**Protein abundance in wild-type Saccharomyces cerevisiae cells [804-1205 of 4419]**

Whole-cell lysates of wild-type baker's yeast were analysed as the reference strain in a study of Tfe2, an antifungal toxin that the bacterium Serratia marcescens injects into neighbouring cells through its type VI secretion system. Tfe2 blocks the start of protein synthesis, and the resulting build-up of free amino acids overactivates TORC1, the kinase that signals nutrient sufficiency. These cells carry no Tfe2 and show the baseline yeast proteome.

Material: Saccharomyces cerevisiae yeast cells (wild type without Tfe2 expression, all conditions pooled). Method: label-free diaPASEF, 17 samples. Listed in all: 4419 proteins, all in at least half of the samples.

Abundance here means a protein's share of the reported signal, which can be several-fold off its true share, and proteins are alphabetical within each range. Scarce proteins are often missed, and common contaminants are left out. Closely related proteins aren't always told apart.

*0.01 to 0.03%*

| gene name | protein |
| --- | --- |
| ACP1 | Acyl carrier protein, mitochondrial |
| ADE13 | Adenylosuccinate lyase |
| ADE4 | Amidophosphoribosyltransferase |
| AIM10 | Probable proline--tRNA ligase, mitochondrial |
| AIM18 | Altered inheritance of mitochondria protein 18, mitochondrial |
| AIM24 | Altered inheritance of mitochondria protein 24, mitochondrial |
| AIM32 | Altered inheritance of mitochondria protein 32 |
| AIM36 | Altered inheritance of mitochondria protein 36, mitochondrial |
| AIM41 | Altered inheritance of mitochondria protein 41, mitochondrial |
| AIM7 | Protein AIM7 |
| AIM9 | Altered inheritance of mitochondria protein 9, mitochondrial |
| ALT1 | Alanine aminotransferase, mitochondrial |
| ANP1 | Mannan polymerase II complex ANP1 subunit |
| APL4 | AP-1 complex subunit gamma-1 |
| APT1 | Adenine phosphoribosyltransferase 1 |
| ARO3 | Phospho-2-dehydro-3-deoxyheptonate aldolase, phenylalanine-inhibited |
| ATO3 | Ammonia transport outward protein 3 |
| ATP12 | Protein ATP12, mitochondrial |
| ATP18 | ATP synthase subunit J, mitochondrial |
| AYR1 | NADPH-dependent 1-acyldihydroxyacetone phosphate reductase |
| BCS1 | Mitochondrial chaperone BCS1 |
| BET3 | Trafficking protein particle complex subunit BET3 |
| BI3 | Cytochrome b mRNA maturase bI3 |
| BNA1 | 3-hydroxyanthranilate 3,4-dioxygenase |
| BNA5 | Kynureninase |
| BYE1 | Transcription factor BYE1 |
| CAB1 | Pantothenate kinase CAB1 |
| CAB4 | Phosphopantetheine adenylyltransferase |
| CAP1 | F-actin-capping protein subunit alpha |
| CBR1 | NADH-cytochrome b5 reductase 1 |
| CCT6 | T-complex protein 1 subunit zeta |
| CCW14 | Covalently-linked cell wall protein 14 |
| CDC21 | Thymidylate synthase |
| CGI121 | EKC/KEOPS complex subunit CGI121 |
| CHO2 | Phosphatidylethanolamine N-methyltransferase |
| CIC1 | Proteasome-interacting protein CIC1 |
| CKB2 | Casein kinase II subunit beta' |
| CKS1 | Cyclin-dependent kinases regulatory subunit |
| CMK1 | Calcium/calmodulin-dependent protein kinase I |
| CMK2 | Calcium/calmodulin-dependent protein kinase II |
| COX15 | Heme A synthase COX15 |
| COX20 | Cytochrome c oxidase assembly protein COX20, mitochondrial |
| COX8 | Cytochrome c oxidase subunit 8, mitochondrial |
| CPA1 | Carbamoyl phosphate synthase arginine-specific small chain |
| CRM1 | Exportin-1 |
| CRP1 | Cruciform DNA-recognizing protein 1 |
| CSM1 | Monopolin complex subunit CSM1 |
| CSR1 | Phosphatidylinositol transfer protein CSR1 |
| CTS1 | Endochitinase |
| CUB1 | Cu(2+) suppressing and bleomycin sensitive protein 1 |
| CUE5 | Ubiquitin-binding protein CUE5 |
| CWH43 | Protein CWH43 |
| CYC3 | Holocytochrome-c synthase |
| CYM1 | Presequence protease, mitochondrial |
| DBF2 | Cell cycle protein kinase DBF2 |
| DBP2 | ATP-dependent RNA helicase DBP2 |
| DCS1 | m7GpppX diphosphatase |
| DEF1 | RNA polymerase II degradation factor 1 |
| DID2 | Vacuolar protein-sorting-associated protein 46 |
| DID4 | DOA4-independent degradation protein 4 |
| DLD1 | D-lactate dehydrogenase [cytochrome] 1, mitochondrial |
| DLD2 | D-2-hydroxyglutarate--pyruvate transhydrogenase DLD2 |
| DLD3 | D-2-hydroxyglutarate--pyruvate transhydrogenase DLD3 |
| DOA1 | Protein DOA1 |
| DOT5 | Peroxiredoxin DOT5 |
| DST1 | Transcription elongation factor S-II |
| EAP1 | Protein EAP1 |
| EDE1 | EH domain-containing and endocytosis protein 1 |
| EFM5 | Protein-lysine N-methyltransferase EFM5 |
| EFR3 | Protein EFR3 |
| EHD3 | Small ribosomal subunit protein mS47 |
| EIS1 | Eisosome protein 1 |
| ELO2 | Fatty acid elongase 2 |
| EMC5 | ER membrane protein complex subunit 5 |
| EMP24 | Endosomal protein P24B |
| EMW1 | Essential for maintenance of the cell wall protein 1 |
| ENP1 | Essential nuclear protein 1 |
| ENT2 | Epsin-2 |
| ENT3 | Epsin-3 |
| ERB1 | Ribosome biogenesis protein ERB1 |
| ERG1 | Squalene epoxidase ERG1 |
| ERG12 | Mevalonate kinase |
| ERG2 | C-8 sterol isomerase ERG2 |
| ERG28 | Ergosterol biosynthetic protein 28 |
| ERG5 | C-22 sterol desaturase ERG5 |
| ERP2 | Protein ERP2 |
| ERV29 | ER-derived vesicles protein ERV29 |
| ESS1 | Peptidyl-prolyl cis-trans isomerase ESS1 |
| FAR10 | Factor arrest protein 10 |
| FAT1 | Very long-chain fatty acid transport protein |
| FDH1 | Formate dehydrogenase 1 |
| FIS1 | Mitochondrial fission 1 protein |
| FMC1 | ATP synthase assembly factor FMC1, mitochondrial |
| FMN1 | Riboflavin kinase |
| FMP41 | Oxaloacetate tautomerase FMP41, mitochondrial |
| FOX2 | Peroxisomal hydratase-dehydrogenase-epimerase |
| FSF1 | Sideroflexin FSF1 |
| FUS3 | Mitogen-activated protein kinase FUS3 |
| GAR1 | H/ACA ribonucleoprotein complex subunit GAR1 |
| GBP2 | Serine/arginine (SR)-type shuttling mRNA binding protein GBP2 |
| GCN1 | eIF-2-alpha kinase activator GCN1 |
| GCN2 | eIF-2-alpha kinase GCN2 |
| GCN20 | Protein GCN20 |
| GCV1 | Aminomethyltransferase, mitochondrial |
| GIS2 | Zinc finger protein GIS2 |
| GLC3 | 1,4-alpha-glucan-branching enzyme |
| GPD2 | Glycerol-3-phosphate dehydrogenase [NAD(+)] 2, mitochondrial |
| GRX7 | Monothiol glutaredoxin-7 |
| GSY1 | Glycogen [starch] synthase isoform 1 |
| GTR1 | GTP-binding protein GTR1 |
| GUT1 | Glycerol kinase |
| HAS1 | ATP-dependent RNA helicase HAS1 |
| HEM1 | 5-aminolevulinate synthase, mitochondrial |
| HEM15 | Ferrochelatase, mitochondrial |
| HFD1 | Fatty aldehyde dehydrogenase HFD1 |
| HHO1 | Histone H1 |
| HNM1 | Choline transporter |
| HOM3 | Aspartokinase |
| HPA3 | D-amino-acid N-acetyltransferase HPA3 |
| HPT1 | Hypoxanthine-guanine phosphoribosyltransferase |
| HRB1 | Serine/arginine (SR)-type shuttling mRNA binding protein HRB1 |
| HRP1 | Nuclear polyadenylated RNA-binding protein 4 |
| ICL1 | Isocitrate lyase |
| IFA38 | Very-long-chain 3-oxoacyl-CoA reductase |
| IFM1 | Translation initiation factor IF-2, mitochondrial |
| IKI1 | Elongator complex protein 5 |
| IMG1 | Large ribosomal subunit protein bL19m |
| IMG2 | Large ribosomal subunit protein mL49 |
| IMP3 | U3 small nucleolar ribonucleoprotein protein IMP3 |
| IRC24 | Benzil reductase ((S)-benzoin forming) IRC24 |
| IST2 | Increased sodium tolerance protein 2 |
| KAP95 | Importin subunit beta-1 |
| KRE6 | Beta-glucan synthesis-associated protein KRE6 |
| KRR1 | KRR1 small subunit processome component |
| KTR3 | Probable mannosyltransferase KTR3 |
| LAP2 | Leucine aminopeptidase 2 |
| LCB2 | Serine palmitoyltransferase 2 |
| LHS1 | Heat shock protein 70 homolog LHS1 |
| LOC1 | 60S ribosomal subunit assembly/export protein LOC1 |
| LSB1 | LAS seventeen-binding protein 1 |
| LSB5 | LAS seventeen-binding protein 5 |
| LSM4 | LSM complex subunit LSM4 |
| LSM6 | LSM complex subunit LSM6 |
| LYS2 | L-2-aminoadipate reductase |
| LYS21 | Homocitrate synthase, mitochondrial |
| LYS4 | Homoaconitase, mitochondrial |
| LYS9 | Saccharopine dehydrogenase [NADP(+), L-glutamate-forming] |
| MAP1 | Methionine aminopeptidase 1 |
| MCD4 | GPI ethanolamine phosphate transferase 1 |
| MDG1 | Signal transduction protein MDG1 |
| MDH2 | Malate dehydrogenase, cytoplasmic |
| MDM38 | Mitochondrial distribution and morphology protein 38 |
| MDV1 | Mitochondrial division protein 1 |
| MEC3 | DNA damage checkpoint control protein MEC3 |
| MEF1 | Elongation factor G, mitochondrial |
| MET10 | Sulfite reductase [NADPH] flavoprotein component |
| MET12 | Methylenetetrahydrofolate reductase 1 |
| MET3 | Sulfate adenylyltransferase |
| MET5 | Sulfite reductase [NADPH] subunit beta |
| MET7 | Folylpolyglutamate synthase |
| MEU1 | S-methyl-5'-thioadenosine phosphorylase |
| MGM101 | Mitochondrial genome maintenance protein MGM101 |
| MHR1 | Large ribosomal subunit protein mL67 |
| MIA40 | Mitochondrial intermembrane space import and assembly protein 40 |
| MIX23 | Mitochondrial intermembrane space cysteine motif-containing protein MIX23 |
| MLS1 | Malate synthase 1 |
| MNN10 | Probable alpha-1,6-mannosyltransferase MNN10 |
| MNN11 | Probable alpha-1,6-mannosyltransferase MNN11 |
| MNN5 | Alpha-1,2-mannosyltransferase MNN5 |
| MPD2 | Protein disulfide isomerase MPD2 |
| MPM1 | Mitochondrial peculiar membrane protein 1 |
| MRH4 | ATP-dependent RNA helicase MRH4, mitochondrial |
| MRP2 | Small ribosomal subunit protein uS14m |
| MRP20 | Large ribosomal subunit protein uL23m |
| MRP21 | Small ribosomal subunit protein bS21m |
| MRP51 | Small ribosomal subunit protein bS1m |
| MRP8 | Uncharacterized protein MRP8 |
| MRPL1 | Large ribosomal subunit protein uL1m |
| MRPL13 | Large ribosomal subunit protein mL50 |
| MRPL17 | Large ribosomal subunit protein mL46 |
| MRPL25 | Large ribosomal subunit protein mL59 |
| MRPL27 | Large ribosomal subunit protein mL41 |
| MRPL28 | Large ribosomal subunit protein mL40 |
| MRPL32 | Large ribosomal subunit protein bL32m |
| MRPL35 | Large ribosomal subunit protein mL38 |
| MRPL38 | Large ribosomal subunit protein uL14m |
| MRPL4 | Large ribosomal subunit protein uL29m |
| MRPL40 | Large ribosomal subunit protein uL24m |
| MRPL7 | Large ribosomal subunit protein uL5m |
| MRPS17 | Small ribosomal subunit protein uS17m |
| MRPS18 | Small ribosomal subunit protein uS11m |
| MRPS28 | Small ribosomal subunit protein uS15m |
| MRPS8 | Small ribosomal subunit protein uS8m |
| MRS6 | Rab proteins geranylgeranyltransferase component A |
| MSC1 | Meiotic sister chromatid recombination protein 1 |
| MSC6 | Meiotic sister-chromatid recombination protein 6, mitochondrial |
| MSP1 | Outer mitochondrial transmembrane helix translocase |
| MTC1 | Maintenance of telomere capping protein 1 |
| MXR1 | Peptide methionine sulfoxide reductase |
| MYO2 | Myosin-2 |
| MYO5 | Myosin-5 |
| NFU1 | NifU-like protein, mitochondrial |
| NMA111 | Pro-apoptotic serine protease NMA111 |
| NMD3 | 60S ribosomal export protein NMD3 |
| NOC2 | Nucleolar complex protein 2 |
| NOG2 | Nucleolar GTP-binding protein 2 |
| NOP12 | Nucleolar protein 12 |
| NOP7 | Pescadillo homolog |
| NPA3 | GPN-loop GTPase 1 |
| NPC2 | Phosphatidylglycerol/phosphatidylinositol transfer protein |
| NUC1 | Mitochondrial nuclease |
| NUM1 | Nuclear migration protein NUM1 |
| ODC2 | Mitochondrial 2-oxodicarboxylate carrier 2 |
| ORM2 | Protein ORM2 |
| OSH7 | Oxysterol-binding protein homolog 7 |
| OST2 | Dolichyl-diphosphooligosaccharide--protein glycosyltransferase subunit OST2 |
| OST3 | Dolichyl-diphosphooligosaccharide--protein glycosyltransferase subunit 3 |
| OXP1 | 5-oxoprolinase |
| PAM16 | Mitochondrial import inner membrane translocase subunit TIM16 |
| PAN5 | 2-dehydropantoate 2-reductase |
| PBP4 | Protein PBP4 |
| PEX11 | Peroxisomal membrane protein PMP27 |
| PHO13 | 4-nitrophenylphosphatase |
| PHO88 | SRP-independent targeting protein 3 |
| PIC2 | Mitochondrial phosphate carrier protein 2 |
| PIM1 | Lon protease homolog, mitochondrial |
| PIS1 | CDP-diacylglycerol--inositol 3-phosphatidyltransferase |
| PLP2 | Phosducin-like protein 2 |
| PMR1 | Calcium-transporting ATPase 1 |
| PNO1 | Pre-rRNA-processing protein PNO1 |
| PNP1 | Purine nucleoside phosphorylase |
| POM33 | Pore membrane protein of 33 kDa |
| PPA2 | Inorganic pyrophosphatase, mitochondrial |
| PRC1 | Carboxypeptidase Y |
| PRE10 | Probable proteasome subunit alpha type-7 |
| PRE3 | Proteasome subunit beta type-1 |
| PRE7 | Proteasome subunit beta type-6 |
| PRM15 | Phosphoribomutase |
| PRP43 | Pre-mRNA-splicing factor ATP-dependent RNA helicase PRP43 |
| PRS5 | Ribose-phosphate pyrophosphokinase 5 |
| PSE1 | Importin subunit beta-3 |
| PTC3 | Protein phosphatase 2C homolog 3 |
| PTC7 | Protein phosphatase 2C homolog 7, mitochondrial |
| PUF4 | Pumilio homology domain family member 4 |
| PUS1 | tRNA pseudouridine synthase 1 |
| PWP1 | Periodic tryptophan protein 1 |
| PYK2 | Pyruvate kinase 2 |
| QNS1 | Glutamine-dependent NAD(+) synthetase |
| QRI1 | UDP-N-acetylglucosamine pyrophosphorylase |
| RBG1 | Ribosome-interacting GTPase 1 |
| RBL2 | Tubulin-specific chaperone A |
| RCF2 | Respiratory supercomplex factor 2, mitochondrial |
| RCK2 | Serine/threonine-protein kinase RCK2 |
| RDI1 | Rho GDP-dissociation inhibitor |
| RFC2 | Replication factor C subunit 2 |
| RIB5 | Riboflavin synthase |
| RIM2 | Mitochondrial pyrimidine nucleotide transporter RIM2 |
| RLP7 | Ribosome biogenesis protein RLP7 |
| RMD9 | RNA-binding protein RMD9, mitochondrial |
| RNA1 | Ran GTPase-activating protein 1 |
| RPA34 | DNA-directed RNA polymerase I subunit RPA34 |
| RPB2 | DNA-directed RNA polymerase II subunit RPB2 |
| RPB7 | DNA-directed RNA polymerase II subunit RPB7 |
| RPB9 | DNA-directed RNA polymerase II subunit RPB9 |
| RPL21B | Large ribosomal subunit protein eL21B |
| RPL37B | Large ribosomal subunit protein eL37B |
| RPL40A/RPL40B | Ubiquitin-ribosomal protein eL40A fusion protein |
| RPL4A | Large ribosomal subunit protein uL4A |
| RPN12 | 26S proteasome regulatory subunit RPN12 |
| RPN13 | 26S proteasome regulatory subunit RPN13 |
| RPN8 | 26S proteasome regulatory subunit RPN8 |
| RPN9 | 26S proteasome regulatory subunit RPN9 |
| RPO21 | DNA-directed RNA polymerase II subunit RPB1 |
| RPS0A | Small ribosomal subunit protein uS2A |
| RRB1 | Ribosome assembly protein RRB1 |
| RRF1 | Ribosome-recycling factor, mitochondrial |
| RRP3 | ATP-dependent rRNA helicase RRP3 |
| RRP46 | Exosome complex component RRP46 |
| RSM18 | Small ribosomal subunit protein bS18m |
| RSM19 | Small ribosomal subunit protein uS19m |
| RSM23 | Small ribosomal subunit protein mS29 |
| RSM25 | Small ribosomal subunit protein mS23 |
| RSM26 | Small ribosomal subunit protein mS42 |
| RSM7 | Small ribosomal subunit protein uS7m |
| RSP5 | E3 ubiquitin-protein ligase RSP5 |
| RTG2 | Retrograde regulation protein 2 |
| RVS167 | Reduced viability upon starvation protein 167 |
| SBA1 | Co-chaperone protein SBA1 |
| SCD6 | Protein SCD6 |
| SCS2 | Vesicle-associated membrane protein-associated protein SCS2 |
| SCW4 | Probable family 17 glucosidase SCW4 |
| SDH5 | Succinate dehydrogenase assembly factor 2, mitochondrial |
| SDS22 | Protein phosphatase 1 regulatory subunit SDS22 |
| SDS23 | Protein SDS23 |
| SDS24 | Protein SDS24 |
| SEC65 | Signal recognition particle subunit SEC65 |
| SEH1 | Nucleoporin SEH1 |
| SER1 | Phosphoserine aminotransferase |
| SFC1 | Succinate/fumarate mitochondrial transporter |
| SFH5 | Phosphatidylinositol transfer protein SFH5 |
| SHB17 | Sedoheptulose 1,7-bisphosphatase |
| SHE10 | Outer spore wall assembly protein SHE10 |
| SHS1 | Seventh homolog of septin 1 |
| SIL1 | Nucleotide exchange factor SIL1 |
| SIM1 | Probable secreted beta-glucosidase SIM1 |
| SIP2 | SNF1 protein kinase subunit beta-2 |
| SIT4 | Serine/threonine-protein phosphatase PP1-1 |
| SLA2 | Protein SLA2 |
| SLF1 | Protein SLF1 |
| SNF2 | Transcription regulatory protein SNF2 |
| SNU13 | 13 kDa ribonucleoprotein-associated protein |
| SOL2 | 6-phosphogluconolactonase-like protein 2 |
| SPC110 | Spindle pole body component 110 |
| SPN1 | Transcription factor SPN1 |
| SPT5 | Transcription elongation factor SPT5 |
| SPT6 | Transcription elongation factor SPT6 |
| SQT1 | Ribosome assembly protein SQT1 |
| SRM1 | Guanine nucleotide exchange factor SRM1 |
| SRP54 | Signal recognition particle subunit SRP54 |
| SSE2 | Heat shock protein homolog SSE2 |
| SSL1 | General transcription and DNA repair factor IIH subunit SSL1 |
| STE24 | CAAX prenyl protease 1 |
| STE6 | Alpha-factor-transporting ATPase |
| STO1 | Nuclear cap-binding protein complex subunit 1 |
| SUA5 | Threonylcarbamoyl-AMP synthase |
| SUC2 | Invertase 2 |
| SUR7 | Protein SUR7 |
| SVL3 | Styryl dye vacuolar localization protein 3 |
| SXM1 | Importin beta SMX1 |
| SYP1 | Suppressor of yeast profilin deletion |
| TCB1 | Tricalbin-1 |
| TED1 | Protein TED1 |
| TES1 | Peroxisomal acyl-coenzyme A thioester hydrolase 1 |
| THO1 | Protein THO1 |
| TIF4632 | Eukaryotic initiation factor 4F subunit p130 |
| TIM10 | Mitochondrial import inner membrane translocase subunit TIM10 |
| TIM12 | Mitochondrial import inner membrane translocase subunit TIM12 |
| TMA108 | Protein TMA108 |
| TMA7 | Translation machinery-associated protein 7 |
| TOP1 | DNA topoisomerase 1 |
| TPA1 | Prolyl 3,4-dihydroxylase TPA1 |
| TPK2 | cAMP-dependent protein kinase type 2 |
| TPM1 | Tropomyosin-1 |
| TPS2 | Trehalose-phosphatase |
| TPS3 | Trehalose synthase complex regulatory subunit TPS3 |
| TRM1 | tRNA (guanine(26)-N(2))-dimethyltransferase, mitochondrial |
| TSC10 | 3-ketodihydrosphingosine reductase TSC10 |
| TUM1 | Thiosulfate sulfurtransferase TUM1 |
| TY1B-BR | Transposon Ty1-BR Gag-Pol polyprotein |
| TY1B-ER1 | Transposon Ty1-ER1 Gag-Pol polyprotein |
| UBC1 | Ubiquitin-conjugating enzyme E2 1 |
| UBC13 | Ubiquitin-conjugating enzyme E2 13 |
| UBC4 | Ubiquitin-conjugating enzyme E2 4 |
| UBP3 | Ubiquitin carboxyl-terminal hydrolase 3 |
| UGA1 | 4-aminobutyrate aminotransferase |
| URA4 | Dihydroorotase |
| URA5 | Orotate phosphoribosyltransferase 1 |
| URA6 | Uridylate kinase |
| URE2 | Transcriptional regulator URE2 |
| UTP22 | U3 small nucleolar RNA-associated protein 22 |
| UTP23 | rRNA-processing protein UTP23 |
| UTP8 | U3 small nucleolar RNA-associated protein 8 |
| UTR2 | Congo red hypersensitive protein 2 |
| VAC8 | Vacuolar protein 8 |
| VAR1 | Small ribosomal subunit protein uS3m |
| VHT1 | Vitamin H transporter |
| VMA7 | V-type proton ATPase subunit F |
| VPS52 | Vacuolar protein sorting-associated protein 52 |
| VPS74 | Vacuolar protein sorting-associated protein 74 |
| VSB1 | Vacuolar basic amino acid transporter VSB1 |
| VTC2 | Vacuolar transporter chaperone complex subunit 2 |
| VTI1 | t-SNARE VTI1 |
| WBP1 | Dolichyl-diphosphooligosaccharide--protein glycosyltransferase subunit WBP1 |
| WHI2 | Growth regulation protein |
| XRN1 | 5'-3' exoribonuclease 1 |
| YBR096W | Probable thioesterase YBR096W |
| YBR255C-A | Uncharacterized protein YBR255C-A |
| YCF1 | Metal resistance protein YCF1 |
| YCK1 | Casein kinase I homolog 1 |
| YCK2 | Casein kinase I homolog 2 |
| YCK3 | Casein kinase I homolog 3 |
| YCR087C-A | UPF0743 protein YCR087C-A |
| YDR115W | Large ribosomal subunit protein bL34m |
| YGL242C | Ankyrin repeat-containing protein YGL242C |
| YGR130C | Uncharacterized protein YGR130C |
| YJL055W | LOG family protein YJL055W |
| YJU3 | Monoglyceride lipase |
| YKR018C | IML2-like protein YKR018C |
| YKR070W | Mitochondrial hydrolase YKR070W |
| YLR179C | Uncharacterized protein YLR179C |
| YME2 | Mitochondrial escape protein 2 |
| YML131W | Uncharacterized membrane protein YML131W |
| YML6 | Large ribosomal subunit protein uL4m |
| YMR027W | Damage-control phosphatase YMR027W |
| YNL247W | Cysteine--tRNA ligase |
| YNR034W-A | Uncharacterized protein YNR034W-A |
| YOL057W | Probable dipeptidyl peptidase 3 |
| YPL067C | Uncharacterized protein YPL067C |
| YPR148C | Uncharacterized protein YPR148C |
| YPT6 | GTP-binding protein YPT6 |

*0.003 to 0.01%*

| gene name | name |
| --- | --- |
| NAT1 | N-terminal acetyltransferase A complex subunit NAT1 |
| SRP72 | Signal recognition particle subunit SRP72 |